== Zymomonas mobilis ZMO0561 (TonB-dependent receptor plug) ==

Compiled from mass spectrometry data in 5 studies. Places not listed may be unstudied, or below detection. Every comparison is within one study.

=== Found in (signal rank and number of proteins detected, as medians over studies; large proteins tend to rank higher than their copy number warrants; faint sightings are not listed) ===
• cultured cells: #980 of 1600 (5 studies, 640 to 1100)

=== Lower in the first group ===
• anaerobic minimal-medium cultures of Zymomonas mobilis ZM4 grown on glucose | 6 h vs first sample during ammonium-limited shift to N2 fixation | 1.7× (n=3)
• Zymomonas mobilis ZM4 cultures grown anaerobically | 25% hydrolysate vs minimal medium | 7.7× (n=3)
• Zymomonas mobilis ZM4 cultures grown anaerobically | 100% hydrolysate vs minimal medium | 16× (n=3)
• Zymomonas mobilis ZM4 cultures grown anaerobically | 0.3 M ethanol vs untreated minimal medium | 2.3× (n=3)
• Zymomonas mobilis ZM4 cultures grown anaerobically | 0.6 M ethanol vs untreated minimal medium | 2.4× (n=3); this study has 3 more such comparisons